== Os06g0167600 (Proteasome subunit alpha type-4-2), Oryza sativa ==

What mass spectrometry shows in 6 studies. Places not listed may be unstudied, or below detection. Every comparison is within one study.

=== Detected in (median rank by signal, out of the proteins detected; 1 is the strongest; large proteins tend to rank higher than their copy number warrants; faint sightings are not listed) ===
- leaf | rank 450 of 6200 (5 studies, 250 to 2500)
- leaf (Oryza sativa with Magnaporthe oryzae) | rank 290 of 2300 (1 study)
- cultured cells | rank 350 of 1900 (1 study)
- seed | rank 700 of 6000 (1 study)